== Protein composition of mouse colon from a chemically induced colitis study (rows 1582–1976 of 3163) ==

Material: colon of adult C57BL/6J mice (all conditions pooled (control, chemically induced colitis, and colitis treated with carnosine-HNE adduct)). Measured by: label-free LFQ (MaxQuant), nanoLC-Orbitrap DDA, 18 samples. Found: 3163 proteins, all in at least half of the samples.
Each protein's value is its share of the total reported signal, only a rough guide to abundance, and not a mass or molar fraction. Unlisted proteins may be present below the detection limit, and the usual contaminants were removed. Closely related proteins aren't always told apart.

* Micos13	38 ppm
* Ctsc	38 ppm
* Tubb3	38 ppm
* Endod1	38 ppm
* Svil	38 ppm, seen in 17 of 18
* Igf2r	38 ppm
* Eif4h	38 ppm
* Ufl1	38 ppm
* Esrp1	37 ppm, seen in 16 of 18
* Mccc1	37 ppm, seen in 17 of 18
* Uchl1	37 ppm
* Tspo	37 ppm
* Entpd1	37 ppm
* Stom	37 ppm
* Src	37 ppm
* Gpd1	37 ppm
* Snx12	37 ppm
* Mapk14	37 ppm
* Tjp1	37 ppm, seen in 17 of 18
* Tpp1	37 ppm
* Sntb2	37 ppm
* Mcm5	37 ppm, seen in 17 of 18
* Sec11c	37 ppm
* Cbx1	37 ppm
* Nt5c3a	37 ppm
* Arpc5l	37 ppm
* Dhrs4	37 ppm
* Tmt1b	37 ppm
* Gmppa	37 ppm
* Sval1	37 ppm, seen in 14 of 18
* Mcm7	37 ppm
* Magt1	36 ppm
* Tln2	36 ppm
* Itpr3	36 ppm
* Fubp1	36 ppm
* Twf2	36 ppm
* Arl6ip5	36 ppm
* Gstt2	36 ppm
* Lamp2	36 ppm
* Nampt	36 ppm
* Rab21	36 ppm
* Ddx19a	36 ppm
* Ssbp1	36 ppm
* Phpt1	36 ppm
* Prkaa1	36 ppm
* Acsl3	36 ppm, seen in 16 of 18
* Ndufa7	36 ppm
* Atp5if1	36 ppm
* Mzb1	36 ppm, seen in 14 of 18
* Pabpc4	36 ppm
* Ap3d1	36 ppm
* Psmd4	36 ppm
* Tmed3	36 ppm
* Cyp2c55	35 ppm, seen in 16 of 18
* Emc1	35 ppm
* Usp7	35 ppm
* Pck1	35 ppm, seen in 15 of 18
* Ptgr2	35 ppm
* Abi1	35 ppm
* Oas1a	35 ppm, seen in 17 of 18
* Cd47	35 ppm
* Snrnp70	35 ppm
* Eif2a	35 ppm
* Dlg1	35 ppm
* Ap3m1	35 ppm
* Rfk	35 ppm
* Cdh13	35 ppm
* Ptgis	35 ppm
* Inhca	35 ppm
* H2-Aa	35 ppm, seen in 15 of 18
* Cpd	35 ppm
* Ctps1	35 ppm
* Pmpca	35 ppm
* Preb	34 ppm
* Ube2m	34 ppm
* Tsfm	34 ppm, seen in 16 of 18
* Sbds	34 ppm
* Mpc1	34 ppm
* Fam3b	34 ppm, seen in 17 of 18
* Micos10	34 ppm
* Tjp2	34 ppm
* Igkv8-30	34 ppm, seen in 16 of 18
* Gnao1	34 ppm
* Tbca	34 ppm
* Scpep1	34 ppm, seen in 17 of 18
* Acadsb	34 ppm
* Ptp4a2	34 ppm
* Cox7a2l	34 ppm, seen in 17 of 18
* Pde2a	34 ppm
* Snrpg	34 ppm
* Hnrnpr	33 ppm
* Acy1	33 ppm
* Uchl3	33 ppm, seen in 17 of 18
* Ctbp1	33 ppm, seen in 17 of 18
* Srprb	33 ppm
* Tmod3	33 ppm
* Sf3b2	33 ppm
* Skic2	33 ppm, seen in 12 of 18
* Eloc	33 ppm
* Gna13	33 ppm
* Naprt	33 ppm
* Vcan	33 ppm
* L1cam	33 ppm
* Galm	33 ppm, seen in 16 of 18
* Efemp1	33 ppm
* Lama1	33 ppm, seen in 9 of 18
* Gusb	33 ppm
* Rbbp9	33 ppm
* Fkbp11	33 ppm
* Eif3k	33 ppm
* Ndufs4	33 ppm
* Igkv6-13	33 ppm, seen in 17 of 18
* Srp54	33 ppm
* Cbr3	33 ppm
* Gps1	33 ppm
* Kpna4	33 ppm
* Smarcc2	33 ppm
* P01645 Ig kappa chain V-V region HP 93G7	33 ppm
* Ltbp4	33 ppm
* Galnt12	32 ppm
* Hras	32 ppm
* Nedd8	32 ppm
* Fut8	32 ppm
* Sgpl1	32 ppm
* Top2b	32 ppm
* Ppm1a	32 ppm
* Gng12	32 ppm
* Sec16a	32 ppm, seen in 16 of 18
* Ptgr3	32 ppm
* Atp13a1	32 ppm
* Flot1	32 ppm
* Dnajc10	32 ppm
* Sec11a	32 ppm
* Mia3	32 ppm
* Pycr3	32 ppm
* Atp6v1h	32 ppm
* Ncam1	32 ppm
* Aldh7a1	32 ppm
* Mccc2	32 ppm
* Eif4e	31 ppm
* Afg3l2	31 ppm, seen in 17 of 18
* Gsta1/Gsta2	31 ppm
* Akr1b10	31 ppm
* Cops4	31 ppm
* Hdhd2	31 ppm, seen in 17 of 18
* Ddah1	31 ppm
* Ppp6c	31 ppm
* Ndufb5	31 ppm, seen in 17 of 18
* M6pr	31 ppm
* Nit1	31 ppm, seen in 17 of 18
* Csde1	31 ppm
* Dynlt1	31 ppm, seen in 16 of 18
* Srpra	31 ppm
* Gstm3	31 ppm, seen in 17 of 18
* Gsdmd	31 ppm
* Emilin1	31 ppm
* Celf1	31 ppm
* Mcm2	31 ppm, seen in 17 of 18
* Lin7c	31 ppm
* Magoh/Magohb	30 ppm
* Nup210	30 ppm, seen in 17 of 18
* Cryz	30 ppm
* Cpox	30 ppm
* Ufc1	30 ppm
* Tmed4	30 ppm
* Prkca	30 ppm
* Mcts1/Mcts2	30 ppm
* Lgmn	30 ppm, seen in 17 of 18
* Utrn	30 ppm, seen in 17 of 18
* Cacna2d1	30 ppm
* Khdrbs1	30 ppm
* Cltb	30 ppm
* Ilf3	30 ppm
* Eif1ax	30 ppm
* P01670 Ig kappa chain V-III region PC 6684	30 ppm
* Pef1	30 ppm
* Cars1	30 ppm
* Cul1	30 ppm, seen in 17 of 18
* H6pd	30 ppm
* Acsl5	30 ppm
* Dad1	30 ppm
* Mtx2	30 ppm, seen in 17 of 18
* Rnase4	30 ppm
* Hm13	30 ppm
* Cpq	29 ppm, seen in 17 of 18
* Tstd1	29 ppm, seen in 17 of 18
* Gmfg	29 ppm
* Vps25	29 ppm, seen in 17 of 18
* Acad8	29 ppm, seen in 16 of 18
* Mapk15	29 ppm, seen in 12 of 18
* Nxpe5	29 ppm, seen in 16 of 18
* Septin8	29 ppm
* Lrrfip1	29 ppm
* Hagh	29 ppm
* Tbcd	29 ppm
* Ldb3	29 ppm, seen in 17 of 18
* Ehhadh	29 ppm, seen in 17 of 18
* Zmpste24	29 ppm, seen in 17 of 18
* Mtap	29 ppm
* Rab25	29 ppm
* Pgrmc2	29 ppm
* Man2b1	29 ppm
* Tapbp	28 ppm
* Rap1gds1	28 ppm
* Cnot1	28 ppm
* Gipc2	28 ppm, seen in 17 of 18
* Gcdh	28 ppm
* Rbm8a	28 ppm
* Nup93	28 ppm
* Adpgk	28 ppm
* Ncln	28 ppm
* Snap23	28 ppm
* Thrap3	28 ppm
* Rida	28 ppm
* Myg1	28 ppm
* Sypl1	28 ppm
* Gmpr	28 ppm, seen in 14 of 18
* Carhsp1	28 ppm
* Higd1a	28 ppm
* Stk24	28 ppm
* Suox	28 ppm, seen in 17 of 18
* Tmx1	28 ppm
* Emc2	27 ppm
* Klc4	27 ppm
* Mcm6	27 ppm
* Farp1	27 ppm
* Cyp51a1	27 ppm, seen in 17 of 18
* Pdcd10	27 ppm
* Cab39	27 ppm, seen in 17 of 18
* Abcc3	27 ppm, seen in 17 of 18
* Cldn3	27 ppm
* Dpm1	27 ppm
* Casp3	27 ppm
* Ptpn11	27 ppm
* Csad	27 ppm
* Ppm1g	27 ppm
* Mcm4	27 ppm
* Galnt6	27 ppm, seen in 16 of 18
* Grem1	27 ppm, seen in 14 of 18
* Sptlc2	27 ppm
* Rab8a	27 ppm
* Rab5a	27 ppm
* Smarca5	27 ppm
* Dkc1	27 ppm
* Gclm	27 ppm
* Alg5	27 ppm
* Dync1li2	27 ppm
* Cdipt	27 ppm
* Prkag1	27 ppm
* Btf3l4	27 ppm
* Hsd17b2	27 ppm
* Dysf	27 ppm, seen in 15 of 18
* Dhrs7	26 ppm
* Csnk2b	26 ppm, seen in 16 of 18
* Nrdc	26 ppm
* S100a16	26 ppm
* Ubtf	26 ppm, seen in 16 of 18
* Ifi35	26 ppm
* Cpsf6	26 ppm
* Lsp1	26 ppm, seen in 16 of 18
* Scamp2	26 ppm
* Hectd3	26 ppm
* Vapb	26 ppm
* Bcam	26 ppm
* Dnajc11	26 ppm, seen in 17 of 18
* Ddc	26 ppm, seen in 16 of 18
* Cops8	26 ppm, seen in 17 of 18
* Serping1	26 ppm, seen in 17 of 18
* Dynlrb1	26 ppm, seen in 16 of 18
* Ago2	26 ppm, seen in 17 of 18
* Mbnl1	26 ppm
* Npepl1	26 ppm, seen in 17 of 18
* Acot9/Acot10	26 ppm
* Mgst2	26 ppm, seen in 15 of 18
* Serpina1d	26 ppm, seen in 10 of 18
* Tax1bp3	26 ppm
* Fblim1	26 ppm
* Abcb1a	26 ppm, seen in 16 of 18
* Ppil1	26 ppm
* Tcaf2	26 ppm, seen in 17 of 18
* Memo1	25 ppm, seen in 16 of 18
* Itln1	25 ppm, seen in 14 of 18
* Fam114a1	25 ppm
* Usp4	25 ppm
* Tmem214	25 ppm
* Rab35	25 ppm
* Nucb2	25 ppm
* Ilvbl	25 ppm
* St14	25 ppm, seen in 17 of 18
* Myl12a	25 ppm, seen in 17 of 18
* Elapor1	25 ppm, seen in 16 of 18
* Ap1s1	25 ppm, seen in 17 of 18
* Golph3	25 ppm, seen in 17 of 18
* Rab5b	25 ppm
* Scarb2	25 ppm
* Cbr2	25 ppm, seen in 17 of 18
* Sigmar1	25 ppm, seen in 17 of 18
* Gnpda1	25 ppm, seen in 16 of 18
* Dpep1	25 ppm
* Srsf10	25 ppm, seen in 17 of 18
* Wdr77	25 ppm
* Serpinb9	25 ppm, seen in 16 of 18
* Timm44	25 ppm
* Tm9sf1	25 ppm, seen in 16 of 18
* Txndc12	25 ppm
* Ptrh2	25 ppm
* Vav1	25 ppm, seen in 16 of 18
* Pdk3	25 ppm
* Csnk1a1	25 ppm
* Nup155	25 ppm, seen in 16 of 18
* F11r	25 ppm, seen in 15 of 18
* Lrrc47	25 ppm
* Atp6v1g1	25 ppm
* Abcb7	25 ppm, seen in 17 of 18
* Cgn	24 ppm, seen in 16 of 18
* Csk	24 ppm
* Apoo	24 ppm, seen in 17 of 18
* Tmem33	24 ppm
* Ctsh	24 ppm, seen in 15 of 18
* Vps26a	24 ppm, seen in 17 of 18
* Ktn1	24 ppm, seen in 16 of 18
* Uchl5	24 ppm, seen in 16 of 18
* Wasf2	24 ppm
* Pkp3	24 ppm
* Pakap	24 ppm, seen in 17 of 18
* Aldh5a1	24 ppm
* Nhlrc2	24 ppm, seen in 15 of 18
* Pde12	24 ppm, seen in 14 of 18
* Psmb9	24 ppm
* Ttll12	24 ppm
* Ccl6	24 ppm, seen in 14 of 18
* Hip1r	24 ppm
* Cma1	24 ppm, seen in 15 of 18
* Kpna6	24 ppm, seen in 17 of 18
* Timm50	24 ppm
* Pygm	24 ppm, seen in 13 of 18
* A1bg	24 ppm, seen in 11 of 18
* Lnpep	24 ppm, seen in 17 of 18
* Acp6	24 ppm, seen in 17 of 18
* Arfgef1	24 ppm, seen in 17 of 18
* Sephs1	24 ppm
* Pabpn1	24 ppm
* Stx5	24 ppm, seen in 15 of 18
* Galk2	24 ppm, seen in 17 of 18
* QNG1	23 ppm
* Ciapin1	23 ppm, seen in 17 of 18
* Rrm1	23 ppm
* Gtpbp1	23 ppm
* Ociad1	23 ppm, seen in 16 of 18
* Cap2	23 ppm, seen in 16 of 18
* Pmpcb	23 ppm
* Agps	23 ppm
* Gmfb	23 ppm
* Uap1l1	23 ppm, seen in 17 of 18
* Rdx	23 ppm
* Psme3	23 ppm
* Banf1	23 ppm
* Npl	23 ppm, seen in 16 of 18
* Pigs	23 ppm
* Agrn	23 ppm
* Abhd11	23 ppm
* Gm1123	23 ppm, seen in 14 of 18
* Ces2a	23 ppm, seen in 11 of 18
* Sec24a	23 ppm, seen in 17 of 18
* Ceacam2	23 ppm, seen in 11 of 18
* Cspg4	23 ppm, seen in 17 of 18
* Arg1	23 ppm, seen in 9 of 18
* Selenof	23 ppm
* Cul3	23 ppm
* Ddx3y	23 ppm
* Insl5	23 ppm, seen in 15 of 18
* Arhgef1	23 ppm
* Igkv12-41	23 ppm, seen in 17 of 18
* Irgm1	23 ppm, seen in 17 of 18
* Gimap4	23 ppm
* Ptges2	23 ppm
* Hspb6	23 ppm
* Plgrkt	23 ppm
* Jph2	22 ppm
* Plaa	22 ppm
* Eml4	22 ppm, seen in 17 of 18
* Gpx4	22 ppm, seen in 16 of 18
* Clca4a	22 ppm, seen in 17 of 18
* Spint2	22 ppm
* Mboat7	22 ppm, seen in 17 of 18
* Ap2s1	22 ppm, seen in 17 of 18
* Taf15	22 ppm, seen in 16 of 18
* Prtn3	22 ppm, seen in 9 of 18
* Htra2	22 ppm, seen in 17 of 18
* Gba1	22 ppm
* Rep15	22 ppm, seen in 15 of 18
* Ppp2r5d	22 ppm
* Camk2g	22 ppm, seen in 17 of 18
* Dera	22 ppm, seen in 16 of 18
* Casp7	22 ppm